== pncB1 (Nicotinate phosphoribosyltransferase 1) in Pseudomonas aeruginosa ==

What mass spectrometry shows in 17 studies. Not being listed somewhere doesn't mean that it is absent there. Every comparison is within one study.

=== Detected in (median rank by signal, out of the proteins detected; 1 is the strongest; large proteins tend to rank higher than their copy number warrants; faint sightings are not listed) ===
• cultured cells (Pseudomonas aeruginosa with Pseudomonas phage phiKZ)  rank 600 of 3000 (2 studies, 360 to 840)
• cultured cells (Pseudomonas aeruginosa with Pseudomonas phage WCHPA-P1)  rank 940 of 3400 (1 study)
• intracellular in epithelial cells (Pseudomonas aeruginosa with Homo sapiens)  rank 1400 of 4200 (1 study)
• cultured cells  rank 1100 of 2700 (13 studies, middle half 770 to 1700)

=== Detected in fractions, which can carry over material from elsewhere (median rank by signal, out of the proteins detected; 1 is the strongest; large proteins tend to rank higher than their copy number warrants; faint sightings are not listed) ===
• cultured cells, extracellular vesicles  rank 540 of 1800 (1 study)

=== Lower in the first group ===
• nutrient-replete growth vs 48 h nitrogen starvation — Pseudomonas aeruginosa UCBPP-PA14 cells in MOPS minimal medium — 1.6x (n=4)

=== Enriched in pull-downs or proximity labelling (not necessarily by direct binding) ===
• DXPS-ABP 1 adduct pull-down vs biotin control — pull-downs from Pseudomonas aeruginosa PAO1 lysate with immobilized DXPS-ABP 1 adducts — 2x (n=3, technical repeats)